Lethal(3)malignant brain tumor-like protein 1 (A0A590UK80), Homo sapiens

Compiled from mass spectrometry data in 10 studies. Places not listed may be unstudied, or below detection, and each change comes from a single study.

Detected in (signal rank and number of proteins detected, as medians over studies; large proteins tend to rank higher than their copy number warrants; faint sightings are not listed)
  IMR-32 cells | rank 220 of 3200 (1 study)
  SW1463 cells | rank 760 of 8600 (1 study)
  pancreatic islets | rank 640 of 4700 (1 study)
  BPH1 cells | rank 380 of 1600 (1 study)
  LNCaP-abl cells | rank 430 of 1900 (1 study)
  IMR-90 cells | rank 940 of 7500 (1 study)
  mitral valve | rank 2000 of 3000 (1 study)
  T24 cells | rank 3000 of 5700 (1 study)

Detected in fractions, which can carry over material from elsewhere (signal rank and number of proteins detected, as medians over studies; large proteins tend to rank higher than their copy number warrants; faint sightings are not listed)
  IMR-90 cells, insoluble fraction | rank 140 of 7300 (1 study)
  KU812 cells, RNA-binding proteome | rank 160 of 1400 (1 study)
  IMR-90 cells, soluble fraction | rank 1300 of 7100 (1 study)

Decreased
  cortical organoids (IDMA medium) vs undifferentiated iPSCs, in 10-week cortical organoids differentiated from human induced pluripotent stem cells vs human induced pluripotent stem cells (UCLiOO017-A-1 line): 1.6x (n=3)
  cortical organoids (BrainPhys medium) vs undifferentiated iPSCs, in 10-week cortical organoids differentiated from human induced pluripotent stem cells vs human induced pluripotent stem cells (UCLiOO017-A-1 line): 2.1x (n=3)
  day 60 vs day 5 of maturation, wild type, in human iPSC-derived cardiomyocytes: 3.1x (n=3)
  day 60 vs day 5 of maturation, cTnC D65A mutant, in human iPSC-derived cardiomyocytes: 1.7x (n=3)